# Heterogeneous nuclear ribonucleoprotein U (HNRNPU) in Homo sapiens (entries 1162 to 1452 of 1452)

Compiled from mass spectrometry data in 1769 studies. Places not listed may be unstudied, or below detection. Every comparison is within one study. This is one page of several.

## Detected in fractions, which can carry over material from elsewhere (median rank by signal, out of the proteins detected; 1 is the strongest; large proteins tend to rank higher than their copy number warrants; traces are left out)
  hippocampus, extracellular matrix | no. 130 of 500 (1 study)
  HNSCC cell lines, culture medium | no. 330 of 3000 (1 study)
  PANC-1 cells, extracellular vesicles | no. 310 of 2500 (1 study)
  nasal epithelial cells, mucus | no. 390 of 4000 (1 study)
  parietal cortex, extracellular matrix | no. 150 of 590 (1 study)
  SK-N-BE(2)-C cells, plasma membrane | no. 440 of 4900 (1 study)
  retina, RIPA buffer extract | no. 430 of 4600 (1 study)
  cerebral organoids, extracellular vesicles | no. 230 of 1300 (1 study)
  kidney tubulointerstitium, extracellular matrix-enriched fraction | no. 260 of 1500 (1 study)
  apoptotic bodies, extracellular vesicles | no. 310 of 2200 (1 study)
  HT-29 cells, extracellular vesicles | no. 310 of 2300 (1 study)
  skin, soluble ECM extract | no. 170 of 700 (1 study)
  fibroblasts, cytosol | no. 510 of 6100 (1 study)
  HEK293T cells, culture medium | no. 260 of 1600 (1 study)
  HEK293T cells, mitochondria | no. 340 of 2700 (1 study)
  lung, soluble fraction | no. 320 of 2300 (1 study)
  pancreatic ductal adenocarcinoma cells, secretome | no. 370 of 3100 (1 study)
  Caco-2 cells, culture medium | no. 310 of 2100 (2 studies, 200 to 410)
  adipocytes, mitochondria | no. 300 of 2000 (1 study)
  NALM-6 cells, SMA-resistant membranes | no. 160 of 580 (1 study)
  hippocampus, lysis buffer extract | no. 450 of 4300 (1 study)
  lung adenocarcinoma cell lines, membranes | no. 320 of 2200 (1 study)
  U2OS cells, mitochondrial membranes | no. 410 of 3600 (1 study)
  MCF-12F cells, mitochondria | no. 310 of 2100 (1 study)
  fibroblasts, cytosol (Homo sapiens with Murine respirovirus) | no. 540 of 5900 (1 study)
  Huh7 cells, culture medium | no. 260 of 1400 (1 study)
  brain, extracellular matrix | no. 250 of 1200 (1 study)
  MHCCLM3 cells, extracellular vesicles | no. 270 of 1500 (1 study)
  spinal cord, insoluble fraction | no. 190 of 690 (1 study)
  H1299 cells, extracellular vesicles | no. 180 of 640 (1 study)
  skin, cellular extract | no. 280 of 1500 (1 study)
  T24 cells, extracellular matrix | no. 220 of 880 (1 study)
  HEK293 cells, mitochondria | no. 410 of 3100 (6 studies, 220 to 460)
  Kelly cells, plasma membrane | no. 420 of 3400 (1 study)
  LS1034 cells, culture medium | no. 560 of 5700 (1 study)
  U2OS cells, mitochondria-enriched membranes | no. 460 of 3900 (1 study)
  brain microvascular endothelial cells, extracellular vesicles (Homo sapiens with Escherichia coli) | no. 260 of 1200 (1 study)
  HEK293 cells, culture medium | no. 380 of 2500 (1 study)
  blood plasma, extracellular vesicles | no. 240 of 930 (1 study)
  NCI-H358 cells in decellularized lung scaffold, extracellular matrix extract (Homo sapiens with Rattus norvegicus) | no. 420 of 3000 (1 study)
  NB-EBC1 cells, plasma membrane | no. 550 of 5000 (1 study)
  HEK293 cells, extracellular vesicles | no. 220 of 770 (1 study)
  SUIT-2 cells, culture medium | no. 340 of 1900 (1 study)
  AGS cells, extracellular vesicles (Homo sapiens with Helicobacter pylori) | no. 310 of 1600 (1 study)
  MHCC97L cells, extracellular vesicles | no. 300 of 1500 (1 study)
  CD4+ T cells, extracellular vesicles | no. 250 of 1000 (1 study)
  MHCC97L cells, culture medium | no. 260 of 1100 (1 study)
  MT-2 cells, culture medium (Homo sapiens with human T-lymphotropic virus 1) | no. 230 of 830 (1 study)
  HCT116 cells, culture medium | no. 400 of 2400 (2 studies, 240 to 550)
  tumoroids, culture medium | no. 220 of 760 (1 study)
  foreskin fibroblasts, cytoplasm | no. 620 of 5900 (1 study)
  RL95-2 cells, extracellular vesicles | no. 310 of 1400 (1 study)
  retinal pigment epithelium, mitochondria-enriched fraction | no. 540 of 4100 (1 study)
  cingulate gyrus, sarkosyl-insoluble fraction | no. 280 of 1100 (1 study)
  iPSC-derived cardiomyocytes, culture medium | no. 330 of 1500 (1 study)
  ASC52telo cells, extracellular vesicles | no. 530 of 3700 (1 study)
  NCI-H2081 cells, culture medium | no. 330 of 1400 (1 study)
  NCI-H358 tumoroids, extracellular matrix extract | no. 440 of 2500 (1 study)
  virions (Human betaherpesvirus 5 with Homo sapiens) | no. 370 of 1800 (1 study)
  lung, insoluble fraction | no. 330 of 1400 (1 study)
  JEG-3 cells, extracellular vesicles | no. 360 of 1600 (1 study)
  SW480 cells, culture medium | no. 650 of 5100 (1 study)
  glioblastoma cells, culture medium | no. 450 of 2300 (2 studies, 320 to 570)
  breast fibroblasts, extracellular vesicles | no. 400 of 1900 (1 study)
  breast adipose tissue, extracellular vesicles | no. 450 of 2300 (1 study)
  umbilical vein endothelial cells, mitochondria (Homo sapiens with Acinetobacter baumannii) | no. 480 of 2600 (1 study)
  JEG-3 cells, extracellular vesicles (Homo sapiens with Zika virus) | no. 390 of 1600 (1 study)
  neuroblastoma xenograft, plasma membrane | no. 640 of 4300 (1 study)
  MDA-MB-231 cells, culture medium | no. 510 of 2700 (3 studies, 300 to 520)
  SHEP21N cells, membranes | no. 560 of 3200 (1 study)
  keratinocytes, culture medium | no. 340 of 1200 (1 study)
  Expi293F cells, extracellular vesicles | no. 540 of 2900 (1 study)
  RKO cells, culture medium | no. 480 of 2200 (1 study)
  liver, RIPA-insoluble fraction | no. 400 of 1600 (1 study)
  plasma cells, cell surface | no. 610 of 3500 (1 study)
  C91/PL cells, virions (Homo sapiens with Human T-lymphotropic virus 1) | no. 470 of 2100 (1 study)
  induced pluripotent stem cells, mitochondria-enriched membranes | no. 600 of 3300 (1 study)
  NBL-S cells, plasma membrane | no. 730 of 4800 (1 study)
  HUVEC, culture medium | no. 630 of 3100 (1 study)
  HS-5 cells, culture medium | no. 490 of 1900 (1 study)
  MCF7 cells, membrane and organelle fraction | no. 480 of 1800 (1 study)
  fibroblasts, culture medium | no. 480 of 1700 (1 study)
  liver, microsomes | no. 710 of 3800 (1 study)
  spinal cord, synaptoneurosomes | no. 880 of 5500 (1 study)
  brain microvascular endothelial cells, culture medium | no. 490 of 1700 (1 study)
  liver, RIPA-soluble fraction | no. 590 of 2200 (1 study)
  aorta, whole extract | no. 570 of 2000 (1 study)
  dental pulp stem cells, culture medium | no. 620 of 2300 (1 study)
  iPSC-derived astrocytes, culture medium | no. 740 of 3100 (1 study)
  COLO 205 cells, culture medium | no. 650 of 2200 (1 study)
  myotubes, culture medium | no. 700 of 2500 (1 study)
  Man-13 embryonic stem cells, culture medium | no. 690 of 2300 (1 study)
  N/TERT keratinocytes, cell surface | no. 760 of 2800 (1 study)
  HEK293T cells, lysosomes | no. 800 of 2700 (1 study)
  IMR-90 cells, soluble fraction | no. 1400 of 7100 (1 study)
  cerebral cortex, synaptoneurosomes | no. 1300 of 5400 (1 study)
  colorectal cancer organoids, culture medium | no. 1100 of 3700 (1 study)

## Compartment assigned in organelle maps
  nucleus | U2OS cells, NCI-H1975 cells, NCI-H2009 cells, NCI-H727 cells, MRC-5 cells, fibroblasts, liver, HEK293 cells, SGBS adipocytes, SGBS preadipocytes, THP-1 cells, iNeurons, CFBE41o- cells

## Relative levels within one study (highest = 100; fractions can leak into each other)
  HCC1599 cells 100, MDA-MB-468 cells 81, BT-549 cells 68, SUM185PE cells 65, down to HCC1937 cells 33
  embryoid bodies 100, induced pluripotent stem cells 78, foreskin fibroblasts 44
  embryoid bodies 100, embryonic stem cells 89, foreskin fibroblasts 56
  RS4;11 cells cell surface 100, BEL-1 cells cell surface 88, KOPN-8 cells cell surface 87, REH cells cell surface 82, down to BV-173 cells cell surface 45
  COG-LL-402h cells 100, COG-LL-319h cells 76, HPB-ALL cells 75, Kasumi-9 cells 74, down to MOLT-13 cells 35
  embryonic stem cells 100, 2102Ep cells 88, foreskin fibroblasts 34
  lateral ganglionic eminence 100, cerebellar cortex 92, cerebral cortex 83, medial ganglionic eminence 79, down to subplate 35
  induced pluripotent stem cells 100, iPSC-derived endothelial cells 38, HUVEC 31
  fractions of trophectoderm stem cells: whole 100, nanovesicles 58, extracellular vesicles 9
  stromal vascular fraction 100, white adipose tissue 54, adipocytes 36
  SW1990 cells 100, HPAC cells 83, MIA PaCa-2 cells 80, Panc 10.05 cells 76, down to PANC-1 cells 57
  gastric tumor tissue immune cells 100, gastric tumor tissue 46, gastric tumor stroma 35
  fractions of neural stem cells: nucleus 100, cytosol 36, whole 35
  fractions of HEK293T cells: microsomes 100, whole 48, REEP5-positive ER membrane vesicles 19
  fractions of HEK293T cells: microsomes 100, whole 60, SEC61b-positive ER membrane vesicles 28
  fractions of MDA-MB-231 cells: small extracellular vesicles 100, large extracellular vesicles 44, blebbisomes 29, motile vesicles 20

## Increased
  human 22Rv1 prostate cancer cells; PeS-9 (4 µM, 48 h) vs DMSO vehicle: 1.7× (n=3)
  human A549 lung carcinoma cells (lysate); actinomycin D + nutlin-3a vs untreated: 1.5× (n=3)
  large extracellular vesicles isolated from blood plasma of healthy adults; 7 days storage vs immediate processing, citrate tube: quantified only in Citrate 7 d (n=3)
  concentrated conditioned medium of human bone marrow-derived multipotent stromal cells cultured in serum-free medium; CHIR99021 vs untreated: 1.5× (n=4)
  extracellular vesicles released by primary human brain microvascular endothelial cells grown in culture; 50 µM morphine (24 h) vs untreated: 1.8× (n=3)
  extracellular vesicles released by primary human brain microvascular endothelial cells grown in culture; 100 µM morphine (24 h) vs untreated: 1.9× (n=3)
  surgically resected breast tissue from patients with triple-negative breast cancer; triple-negative breast tumor vs matched adjacent non-tumor tissue: 2.3× (n=9)
  colon tissue from colorectal cancer patients; colorectal cancer tumor vs adjacent normal tissue: 1.6× (n=45)
  human cultured cells; cysteine vs untreated: 1.5× (n=3)
  mitochondria isolated from human HEK293 cells; GTPBP8 knockout vs wild type: 2.1× (n=3)
  hepatic progenitor cells (day 9 of differentiation) derived from human embryonic stem cells; HNF4A DNA-binding domain deletion vs wild type, at day 9: 1.6× (n=4)
  human HT-29 colorectal adenocarcinoma cells; 50 µM mitragynine (24 h) vs DMSO vehicle: 1.7× (n=5)
  polysomes isolated from human Huh7 cells; poliovirus (4 h) vs mock: 1.9× (n=3)
  human induced pluripotent stem cells 201B7 vs human dermal fibroblasts HDF1388 in culture; iPSC 201B7 vs parental dermal fibroblasts: 1.7× (n=3)
  small extracellular vesicles from the supernatant of human iPSC-derived astrocytes; JC polyomavirus infection (day 14) vs mock infection: 6.4× (n=4)
  small extracellular vesicles from the supernatant of human iPSC-derived astrocytes; JC polyomavirus infection (day 21) vs mock infection: 11× (n=4)
  small extracellular vesicles from the supernatant of human iPSC-derived astrocytes; JC polyomavirus infection (day 28) vs mock infection: 12× (n=4)
  small extracellular vesicles from the supernatant of human iPSC-derived astrocytes; TNFα and IL-1β stimulation (14 days) vs unstimulated: 1.9× (n=5)
  human NGN3-inducible iPSC-derived neurons (NGN3m line) differentiated in culture; day 5 vs day 0 of doxycycline-induced NGN3 differentiation: 2× (n=3)
  formalin-fixed paraffin-embedded kidney transplant biopsies from patients; T-cell-mediated rejection vs stable graft function control: 4.4× (n=5, technical repeats)
  formalin-fixed paraffin-embedded kidney transplant biopsies from patients; polyomavirus BK nephropathy vs stable graft function control: 6.2× (n=5, technical repeats)
  liver tissue from patients with hepatocellular carcinoma; hepatocellular carcinoma tumor vs adjacent non-tumor tissue: 1.6× (n=124)
  formalin-fixed paraffin-embedded liver tissue from patients with hepatocellular carcinoma; lymphocyte-rich hepatocellular carcinoma vs adjacent normal tissue: 1.8× (n=13)
  surgically resected lung tissue from lung adenocarcinoma patients; lung adenocarcinoma vs matched adjacent normal lung: 1.7× (n=22)
  early-stage non-small cell lung cancer tumours; large cell neuroendocrine carcinoma vs adenocarcinoma: 1.3× (n=10)
  formalin-fixed paraffin-embedded pancreas tissue from people; acinar cell carcinoma vs normal: 1.5× (n=9)
  formalin-fixed paraffin-embedded pancreas tissue from people; pancreatoblastoma vs normal: 2.1× (n=9)
  human PaTu-8902 pancreatic cancer cells; 500 nM brequinar (7 days) vs DMSO: 1.3× (n=3)
  human PaTu-8902 pancreatic cancer cells; 5 uM brequinar (7 days) vs DMSO: 1.3× (n=3)
  single human PC3 prostate cancer cells; cisplatin-induced drug-resistant cells vs parental: 2.4× (n=72)
  formalin-fixed paraffin-embedded soft tissue sarcoma tumours from patients; synovial sarcoma vs undifferentiated pleomorphic sarcoma: 2.3× (n=8)
  patient-derived SU-DIPGXIII diffuse midline glioma cells; FB23-2 (8 µM, 24 h) vs DMSO: 1.6× (n=3)
  in vitro stimulated primary human T cells; chronic vs acute stimulation at day 8: 1.6× (n=3)
  PMA-differentiated human THP-1 macrophages; MVA infection (12 h) vs mock-infected (12 h): 1.3× (n=2)
  PMA-differentiated human THP-1 macrophages; MVA infection with cytosine arabinoside (12 h) vs mock-infected (12 h): 1.3× (n=2)
  culture supernatant of human U937 cells; TNF plus Smac mimetic plus IDN-6556 (7 h) vs untreated: 1.7× (n=4)

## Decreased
  extracellular vesicles isolated from human amniotic fluid; term vs second trimester gestation: 1.7× (n=6)
  primary B cells isolated from human peripheral blood and cultured; EBV infection (4 days) vs uninfected: 1.6× (n=3)
  primary B cells isolated from human peripheral blood and cultured; EBV infection (7 days) vs uninfected: 1.6× (n=3)
  primary B cells isolated from human peripheral blood and cultured; EBV infection (14 days) vs uninfected: 1.6× (n=3)
  primary B cells isolated from human peripheral blood and cultured; EBV infection (28 days) vs uninfected: 1.6× (n=3)
  brain tissue from human donors; c9+FTLD-TDP vs healthy control: 1.7× (n=10)
  chronically stimulated human primary CD8+ T cells expanded in culture; TWS119 (7 µmol/L) vs DMSO: 1.6× (n=3)
  human cerebral organoids derived from stem cells; day 70 vs day 0 of differentiation: 1.3× (n=4)
  human cerebral organoids derived from stem cells; day 120 vs day 0 of differentiation: 1.5× (n=4)
  10-week cortical organoids differentiated from human induced pluripotent stem cells vs human induced pluripotent stem cells (UCLiOO017-A-1 line); cortical organoids (BrainPhys medium) vs undifferentiated iPSCs: 2× (n=3)
  human neocortex-derived neuroepithelial stem cell cultures; 90 days of differentiation vs undifferentiated stem cells: 1.8× (n=3)
  conditioned medium of human DiFi colorectal cancer cells; 3D bioreactor vs 2D plate culture, exomeres: 3.7× (n=3)
  conditioned medium of human DiFi colorectal cancer cells; 3D bioreactor vs 2D plate culture, supermeres: 8× (n=3)
  urea-soluble insoluble fraction of human HEK293 cells transfected with huntingtin exon 1 constructs; Httex1 72Q vs Httex1 16Q: 1.9× (n=3)
  human HEK293T cells; cysteine-free medium vs complete medium (24 h): 1.8× (n=4)
  lysosomes purified from human HEK293T cells; LYSET knockout vs wild type: 1.9× (n=3)
  human induced pluripotent stem cells undergoing hepatogenic differentiation; day 12 of hepatogenic differentiation vs day 0 undifferentiated: 1.9× (n=4)
  human induced pluripotent stem cells undergoing hepatogenic differentiation; day 12 of HC3X differentiation vs day 0 undifferentiated: 2.5× (n=4)
  human induced pluripotent stem cells undergoing hepatogenic differentiation; day 20 of HC3X differentiation vs day 0 undifferentiated: 2.3× (n=4)
  laser-microdissected hippocampal neurons (CA1 and subiculum) from post-mortem human brain; GVD-bearing neurons from Alzheimer's disease vs control neurons: 1.5× (n=12)
  laser-microdissected hippocampal neurons (CA1 and subiculum) from post-mortem human brain; tangle-bearing neurons from Alzheimer's disease vs control neurons: 1.9× (n=11)
  human hTERT RPE-1 retinal pigment epithelial cells; ionizing radiation-induced senescence vs proliferating cells: 2.4× (n=4)
  human imBMEP-A immortalized bone marrow erythroid progenitor cells; day 7 vs day 0 of differentiation: 1.6× (n=8)
  proliferative early-passage human IMR90 lung fibroblasts; Inflachromene (5 days) vs untreated: 1.7× (n=3)
  human hiPSC-derived Ngn2-induced neurons vs human hiPSCs; Ngn2-induced neurons (18 days) vs hiPSCs: 1.6× (n=2)
  human iPSC-derived NGN2-induced glial-free excitatory neurons (igNeurons) differentiated from iPSCs; day 40 neurons vs undifferentiated iPSCs: 3.3× (n=3)
  human iPSC-derived cardiomyocytes; day 60 vs day 5 of maturation, wild type: 2.5× (n=3)
  human iPSC-derived cardiomyocytes; day 60 vs day 5 of maturation, cTnC D65A mutant: 1.6× (n=3)
  human iPSC-derived endothelial cells vs human induced pluripotent stem cells; iPSC-derived endothelial cells (day 21) vs undifferentiated iPSCs: 2.3× (n=3)
  human induced pluripotent stem cells differentiated into keratinocytes in culture; day 17 of differentiation vs day 0: 1.6× (n=5)
  human Ff-I01 iPSCs differentiated into hepatocyte-like cells in 2D culture; day 21 of differentiation vs day 0 iPSCs: 1.5× (n=3)
  lysosomes isolated by Lyso-IP from human K562 CRISPRi cells (total lysosomal extract); MYLIP knockdown vs non-targeting control: 1.6× (n=3)
  lysosomes isolated by Lyso-IP from human K562 CRISPRi cells (total lysosomal extract); ATP6V1E1 knockdown vs non-targeting control: 2.5× (n=3)
  immortalized human KM155C25 skeletal muscle satellite cells; differentiation day 3 (72 h) vs proliferating myoblasts (day -1): 1.3× (n=3)
  immortalized human KM155C25 skeletal muscle satellite cells; differentiation day 4 (96 h) vs proliferating myoblasts (day -1): 1.5× (n=3)
  RNA-crosslinked protein interphase (OOPS) from human KU812 cells; RUNX1 depletion vs control: 2.1× (n=3)
  membrane proteins from human lung adenocarcinoma cell lines; CL1-5 cell line vs CL1-0 cell line: 1.8× (n=3)
  human MDA-MB-231 breast cancer cells; palbociclib (7 days) vs DMSO, in serum-containing medium: 2× (n=2)
  human MDA-MB-231 breast cancer cells; palbociclib (7 days) vs DMSO, serum-free medium for the last 24 h: 1.7× (n=3)
  WHO grade I meningioma tumour tissue from patients; formalin-fixed paraffin-embedded vs fresh frozen preservation: 2.1× (n=8)
  albumin-depleted conditioned medium from human MHCC97L hepatocellular carcinoma cells; SORT1 overexpression vs empty vector: 1.7× (n=3)
  extracellular vesicles secreted by human MOLM-14 acute myeloid leukemia cells; 10 nM crenolanib plus 50 nM HPI-1 vs DMSO control: 1.4× (n=3)
  primary human monocyte-derived macrophages differentiated in vitro from blood CD14+ monocytes; M2c (M-CSF, then IL-10) vs M1 (GM-CSF, then LPS and IFN-γ): 2.7× (n=4)
  primary human myotubes differentiated in culture from skeletal muscle myoblasts in serum-free medium; day 10 vs day 1 of differentiation, with IGF1: 1.6× (n=4)
  human high-grade serous ovarian cancer cells; BCL2 inhibitor (72 h) vs DMSO: 1.5× (n=3)
  human high-grade serous ovarian cancer cells; MEK inhibitor (72 h) vs DMSO: 1.5× (n=3)
  human PC3 prostate cancer cells vs human RWPE-1 benign prostate epithelial cells; PC3 prostate cancer cells vs benign RWPE-1 cells, both in MEM: 1.7× (n=3)
  human ReNcell neural stem cells differentiated into neurons; day 8 vs day 0 of neuronal induction, 2D culture: 1.4× (n=2)
  human ReNcell neural stem cells differentiated into neurons; day 18 vs day 0 of neuronal induction, 2D culture: 1.6× (n=2)
  human RPE1 cells arrested in G1 with palbociclib; palbociclib 6 days vs 2 days: 1.3× (n=3)
  human RPE1 cells arrested in G1 with palbociclib; palbociclib alone (enlarged) vs palbociclib plus Torin1 for 6 days: 1.4× (n=3)
  DNA-cross-linked proteins purified (PxP) from human RPE1 cells; 6 h recovery vs no recovery after 1.75 mM formaldehyde, wild type: 6.8× (n=3)
  DNA-cross-linked proteins purified (PxP) from human RPE1 cells; 6 h recovery vs no recovery after 1.75 mM formaldehyde, CSB knockout: 5.4× (n=3)
  human SH-SY5Y neuroblastoma cells; differentiation for 10 days vs undifferentiated, wild type: 1.6× (n=3)
  culture supernatant of human THP-1 cells; TNF plus cycloheximide (4 h) vs before treatment: 1.6× (n=4)
  PMA-differentiated human THP-1 macrophages vs human THP-1 cells; PMA-differentiated M0 macrophages vs undifferentiated THP-1 monocytes: 1.5× (n=3)
  tumour interstitial fluid from human skin tumour biopsies; squamous cell carcinoma vs basal cell carcinoma: 2.6× (n=7)
  tissue-engineered human veins; reconditioning with whole blood vs decellularized: 1.8× (n=15)
  human WI-38 fibroblast cells; aging vs control: 2.2×

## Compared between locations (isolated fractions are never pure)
  Homo sapiens; embryonal carcinoma cells vs foreskin fibroblasts: 2.5× higher (n=3)
  Homo sapiens A549 cells; late vs early endosomes, infected without amphotericin B: 1.5× lower (n=3)
  Homo sapiens; primary adipocytes vs stromal vascular fraction: 2.7× lower (n=7)
  guanidine-HCl extracts of thoracic aortic aneurysm tissue from patients; anion exchange early peak vs protein extract: 2.9× lower (n=3)
  guanidine-HCl extracts of thoracic aortic aneurysm tissue from patients; anion exchange late peak vs early peak: 3× higher (n=3)
  Homo sapiens culture medium; CAF secretome vs colorectal cancer cell secretome: 1.8× lower (n=9)
  Homo sapiens CD4+ T cells; nucleus vs cytosol, resting cells: 6× higher (n=3)
  Homo sapiens; artery vs adjacent parenchyma, non-demented control: 2.1× higher (n=4)
  cortical brain tissue of healthy adult humans; isolated cerebral vessels vs bulk cortical tissue: 2.4× higher (n=4)
  Homo sapiens cultured cells; nucleus vs cytoplasm in mock-infected cells: 28× higher (n=4)
  conditioned medium of human DiFi colorectal cancer cells; exomeres vs extracellular vesicle pellet, 3D culture: 4.9× lower (n=3)
  conditioned medium of human DiFi colorectal cancer cells; supermeres vs extracellular vesicle pellet, 3D culture: 14× lower (n=3)
  Homo sapiens; embryonic stem cells vs foreskin fibroblasts: 2.7× higher (n=3)
  Homo sapiens; fibroblasts vs iPSCs: 1.7× lower (n=3)
  Homo sapiens; foreskin fibroblasts vs H9 embryonic stem cells: 1.6× lower (n=3)
  Homo sapiens; foreskin fibroblasts vs HS980 embryonic stem cells: 1.6× lower (n=3)
  Homo sapiens foreskin fibroblasts; nuclear vs cytoplasmic fraction, mock-infected: 42× higher (n=3)
  Homo sapiens hCMEC/D3 cells; plasma membrane vs crude membrane in hCMEC/D3 cells: 1.7× lower (n=3)
  Homo sapiens HEK293F cells; nuclear fraction vs cytoplasmic fraction: 17× higher (n=4)
  human HEK293T cells expressing cleavable epitope-tagged REEP5; microsomes vs cell lysate: 2× higher (n=3)
  human HEK293T cells expressing cleavable epitope-tagged SEC61b; microsomes vs cell lysate: 1.6× higher (n=3)
  Homo sapiens; HUVECs vs iPSCs: 2.9× lower (n=3)
  Homo sapiens iPSC-derived cortical neurons; neurites vs somata, wild-type ZNF804A: 2.5× lower (n=5)
  sorted cells of the IDH1-mutant astrocytoma-derived line LGG275 after growth factor withdrawal; CD44-negative GLAST-negative oligodendrocyte-like cells vs CD44-positive GLAST-positive astrocyte-like cells: 1.6× higher (n=3)
  extracellular vesicles from human MDA-MB-231 breast cancer cells; MoVes vs small EVs: 4.8× lower (n=3)
  human neural stem cells; nucleus vs whole cell input: 2.5× higher (n=4)
  human neural stem cells; nucleus vs cytosol: 2.6× higher (n=4)
  Homo sapiens; stroma vs tumor epithelium: 1.8× lower (n=15)
  Homo sapiens; PC3 vs 22RV1 cells, both vehicle controls in full medium: 2× higher (n=2)
  Homo sapiens; RKO cells vs iPSCs: 1.6× lower (n=3)
  Homo sapiens; tumor cell compartment vs stroma compartment, primary tumor: 2.6× higher (n=12)
  formalin-fixed paraffin-embedded mid-gestation human fetal brain tissue (14-16 gestational weeks); spinal cord vs cerebral cortex: 2× lower (n=6)
  Homo sapiens; subacromial bursa vs supraspinatus tendon: 1.4× higher (n=7)
  human SW480 colorectal cancer cells; small extracellular vesicles vs cell lysate: 140× lower (n=3)
  human SW480 colorectal cancer cells; large extracellular vesicles vs cell lysate: 130× lower (n=3)
  human SW480 colorectal cancer cells; small membrane-bound remnants vs cell lysate: 7.3× lower (n=3)
  human SW620 colorectal cancer cells; large extracellular vesicles vs cell lysate: 230× lower (n=3)
  human SW620 colorectal cancer cells; small membrane-bound remnants vs cell lysate: 14× lower (n=3)
  Homo sapiens trophectoderm stem cells; extruded nanovesicles vs whole cell lysate: 1.9× lower (n=5)
  Homo sapiens trophectoderm stem cells; extracellular vesicles vs whole cell lysate: 9.1× lower (n=6)
  Homo sapiens; whole adipose tissue vs stromal vascular fraction: 1.8× lower (n=7)

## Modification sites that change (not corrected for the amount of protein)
  K213 acetylation (Q00839): human HAP1 cells; MS-275 (3 µM, 24 h) vs untreated: 1.3× lower (n=3)
  K213 acetylation (Q00839): human JJN3 multiple myeloma cells; KANSL2 knockout vs wild type: 1.7× higher (n=4)
  K814 acetylation (Q00839): human HAP1 cells; HDAC3 knockout with catalytically inactive HDAC3 vs wild type: 1.7× higher (n=3)
  K9 acetylation (Q00839): human JJN3 multiple myeloma cells; KANSL2 knockout vs wild type: 1.3× higher (n=4)
  S14 phosphorylation (Q00839): human BL-2 Burkitt lymphoma cells; 30 min anti-IgM stimulation vs unstimulated, both with DMSO solvent: 1.8× lower (n=2)
  S192 phosphorylation (Q00839): human PANC-1 pancreatic carcinoma cells; vvDD-IL2 vaccinia virus infection vs mock: 1.7× lower (n=4)
  S2 phosphorylation (Q00839): human RPE-1 retinal pigment epithelial cells; DYRK1A(WT)-SFB overexpression vs parental: 1.4× lower (n=4)
  S2 phosphorylation (Q00839): human RPE-1 retinal pigment epithelial cells; kinase-dead DYRK1A(K188R)-SFB vs wild-type DYRK1A-SFB overexpression: 1.3× higher (n=4)
  S267 phosphorylation (Q00839): human PANC-1 pancreatic carcinoma cells; vvDD-IL2 vaccinia virus infection vs mock: 1.4× higher (n=4)
  S271 phosphorylation (Q00839): human 59M ovarian cancer cells; CT45 siRNA vs control siRNA, untreated: 1.9× lower (n=4)
  S271 phosphorylation (Q00839): human cardiac myocytes (HCM) in culture; 10% serum (10 min) vs untreated: 25× lower (n=4)
  S271 phosphorylation (Q00839): human MDA-MB-231 breast cancer cells; PPP1R9B knockout vs parental cells: 17× higher (n=3)
  S271 phosphorylation (Q00839): differentiated human SGBS adipocytes at day 12; 2 µM rosiglitazone vs solvent control: 2× higher (n=4)
  S271 phosphorylation (Q00839): differentiated human SGBS adipocytes at day 12 vs human SGBS preadipocytes; differentiated adipocytes (solvent) vs preadipocytes: 1.9× lower (n=4)
  S271 phosphorylation (Q00839): human pluripotent stem cells differentiating into cerebral organoids; 4 days vs 0 min of differentiation: 2.1× lower (n=4)
  S271 phosphorylation (Q00839): human SW837 colorectal cancer cells; MRTX1257 (72 h) vs DMSO: 1.7× lower (n=4)
  S3 phosphorylation (Q00839): human 59M ovarian cancer cells; CT45 siRNA vs control siRNA, untreated: 2.3× higher (n=4)
  S3 phosphorylation (Q00839): human 59M ovarian cancer cells; CT45 siRNA vs control siRNA, carboplatin: quantified only in siCT45 carboplatin (n=4)
  S4 phosphorylation (Q00839): human iPSC-derived alveolar epithelial type 2 cells carrying doxycycline-inducible KRAS G12D; doxycycline-induced KRAS G12D vs vehicle: 1.5× lower (n=4)
  S4 phosphorylation (Q00839): human pancreatic ductal adenocarcinoma cells; copanlisib (24 h) vs vehicle control (24 h): 2.1× lower (n=3)
  S4 phosphorylation (Q00839): human pancreatic ductal adenocarcinoma cells; copanlisib plus subasumstat (24 h) vs vehicle control (24 h): 2× lower (n=3)
  S4 phosphorylation (Q00839): human skin-derived mast cells cultured from skin; SCF (8 min) vs untreated: 7.3× lower (n=3)
  S4 phosphorylation (Q00839): human skin-derived mast cells cultured from skin; SCF (30 min) vs untreated: 8.6× lower (n=3)
  S4 phosphorylation (Q00839): human skin-derived mast cells cultured from foreskin tissue; SCF (8 min) vs untreated: 7.3× lower (n=3)
  S4 phosphorylation (Q00839): human skin-derived mast cells cultured from foreskin tissue; SCF (30 min) vs untreated: 8.6× lower (n=3)
  S4 phosphorylation (Q00839): human SW-480 colorectal adenocarcinoma cells; LB-100 (4 µM, 12 h) vs untreated: 1.6× lower (n=4)
  S59 phosphorylation (Q00839): human cardiac myocytes (HCM) in culture; 10% serum (10 min) vs untreated: 3× higher (n=4)
  S59 phosphorylation (Q00839): human NCI-H358 lung cancer cells; MRTX1257 (24 h) vs DMSO: 1.5× higher (n=4)
  S59 phosphorylation (Q00839): human HaCaT cells; 10% serum (10 min) vs untreated: 1.6× higher (n=4)
  S59 phosphorylation (Q00839): human MIA PaCa-2 pancreatic cancer cells; MRTX1257 (24 h) vs DMSO: 2.7× higher (n=4)
  S59 phosphorylation (Q00839): human MM.1S multiple myeloma cells; z-VAD-FMK added to carfilzomib vs carfilzomib alone: 2.7× lower (n=3)
  S59 phosphorylation (Q00839): human OE19 oesophageal adenocarcinoma cells; lapatinib (24 h) vs DMSO: 1.8× higher (n=3)
  S59 phosphorylation (Q00839): human PANC-1 pancreatic carcinoma cells; vvDD-IL2 vaccinia virus infection vs mock: 1.4× higher (n=4)
  S59 phosphorylation (Q00839): human SW-480 colorectal adenocarcinoma cells; LB-100 (4 µM, 12 h) vs untreated: 1.7× higher (n=4)
  S59 phosphorylation (Q00839): human U2OS osteosarcoma cells; ionizing irradiation vs untreated, urea lysis: 2× higher (n=3)
  S59 phosphorylation (Q00839): human U937 cells (control clones); TNF plus Smac mimetic plus IDN-6556 vs TNF plus Smac mimetic (3 h): 6.2× lower (n=7)
  S66 phosphorylation (Q00839): human PANC-1 pancreatic carcinoma cells; vvDD-IL2 vaccinia virus infection vs mock: 1.7× higher (n=4)
  T286 phosphorylation (Q00839): differentiated human SGBS adipocytes at day 12; 2 µM rosiglitazone vs solvent control: 5.1× lower (n=4)
  T286 phosphorylation (Q00839): human pluripotent stem cells differentiating into cerebral organoids; 4 days vs 0 min of differentiation: 1.6× lower (n=4)
  T286 phosphorylation (Q00839): human SW837 colorectal cancer cells; MRTX1257 (72 h) vs DMSO: 1.5× lower (n=4)
  T532 phosphorylation (Q00839): human SU-DHL-4 cells; additional 10% serum (10 min) vs untreated: 39× lower (n=4)